Caenorhabditis elegans Probable U2 small nuclear ribonucleoprotein A' (mog-2) [Q9BLB6]

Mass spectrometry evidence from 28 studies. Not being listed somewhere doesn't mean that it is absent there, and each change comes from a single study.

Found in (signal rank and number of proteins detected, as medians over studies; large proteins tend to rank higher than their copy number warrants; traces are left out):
  gonad; no. 590 of 2500 (1 study)
  whole body; no. 950 of 5100 (7 studies, 840 to 1400)
  embryo; no. 600 of 1900 (1 study)
  young adult; no. 1200 of 4900 (3 studies, 670 to 2300)
  whole animal; no. 1200 of 4700 (4 studies, 910 to 1400)
  L4 larva; no. 1200 of 3800 (2 studies, 1100 to 1300)
  larva; no. 1300 of 3300 (1 study)
  whole organism; no. 1500 of 4100 (6 studies, 1100 to 2900)
  dauer larva; no. 1400 of 3100 (1 study)
  intestine; no. 1200 of 1800 (1 study)
  gravid adult; no. 1700 of 3400 (1 study)
  adult worm; no. 1400 of 2100 (1 study)

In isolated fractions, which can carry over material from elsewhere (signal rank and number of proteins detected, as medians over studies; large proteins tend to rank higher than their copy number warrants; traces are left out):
  whole animal, polysomes; no. 770 of 2900 (1 study)
  L4 larva, mitochondria; no. 1100 of 5900 (1 study)

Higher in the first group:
  single whole adult Caenorhabditis elegans worms | adult day 10 vs adult day 1 | 1.7x (n=10)
  whole adult C. elegans worms | daf-2(e1370) vs wild type, both at day 15 of adulthood | 1.8x (n=4)
  whole day 5 adult Caenorhabditis elegans worms | rpn-6 RNAi vs empty vector RNAi | quantified only in rpn-6 RNAi (n=3)

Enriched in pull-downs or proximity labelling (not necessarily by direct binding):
  streptavidin bead pull-downs from gravid adult Caenorhabditis elegans lysate | unmodified C RNA bait vs beads only | 42x (n=3)

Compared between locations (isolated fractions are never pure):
  Caenorhabditis elegans | gonad vs intestine, single-worm tissue | 14x higher (n=6)
  Caenorhabditis elegans | gonad vs intestine, tissue pooled from five worms | 4.4x higher (n=4)
  Caenorhabditis elegans | gonad vs intestine | 5x higher (n=3)